SMIM5 (Small integral membrane protein 5), Homo sapiens

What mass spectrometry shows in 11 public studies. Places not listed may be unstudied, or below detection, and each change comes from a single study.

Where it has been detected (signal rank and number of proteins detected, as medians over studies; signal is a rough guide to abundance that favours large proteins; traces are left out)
• infected red blood cells (Plasmodium falciparum with Homo sapiens) — #660 of 1900 (1 study)
• blood — #1100 of 3400 (1 study)
• urine — #1100 of 2400 (2 studies, 810 to 1400)

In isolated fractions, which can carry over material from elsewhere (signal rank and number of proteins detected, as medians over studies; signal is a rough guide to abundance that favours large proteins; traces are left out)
• urine, extracellular vesicles — #290 of 2200 (2 studies, 110 to 470)
• red blood cells, membranes — #270 of 1100 (1 study)
• amniotic fluid, extracellular vesicles — #430 of 2600 (2 studies, 200 to 660)

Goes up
• extracellular vesicles isolated from human amniotic fluid | term vs second trimester gestation | 2.8x (n=6)
• large extracellular vesicles isolated from blood plasma of healthy adults | 7 days storage vs immediate processing, citrate tube | 12x (n=3)